## TGGT1_263850 (Uncharacterized protein) in Toxoplasma gondii [S7UXI4]

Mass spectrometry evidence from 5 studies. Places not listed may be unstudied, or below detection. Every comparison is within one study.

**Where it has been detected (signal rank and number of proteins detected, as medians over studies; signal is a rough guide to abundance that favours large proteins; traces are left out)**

tachyzoites [no. 340 of 4400 (3 studies, 290 to 510)]
cultured cells [no. 350 of 2600 (1 study)]

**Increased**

cultured human cells | Toxoplasma gondii infection vs uninfected | quantified only in infected (n=6)